**eno2, phosphopyruvate hydratase in Danio rerio [Q6GQM9]**

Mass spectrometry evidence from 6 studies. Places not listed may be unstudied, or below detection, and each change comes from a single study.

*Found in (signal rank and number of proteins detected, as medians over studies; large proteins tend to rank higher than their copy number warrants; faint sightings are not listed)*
• tectum and habenula — no. 51 of 720 (1 study)
• medulla oblongata — no. 52 of 580 (1 study)
• telencephalon — no. 100 of 700 (1 study)
• eye — no. 230 of 1700 (2 studies, 220 to 230)
• embryo — no. 860 of 1500 (1 study)
• larval trunk — no. 2100 of 5700 (1 study)

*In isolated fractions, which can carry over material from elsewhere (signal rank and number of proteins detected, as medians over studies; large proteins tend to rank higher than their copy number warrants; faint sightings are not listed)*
• brain, myelin — no. 110 of 480 (1 study)
• retina photoreceptors, outer segments — no. 210 of 1000 (1 study)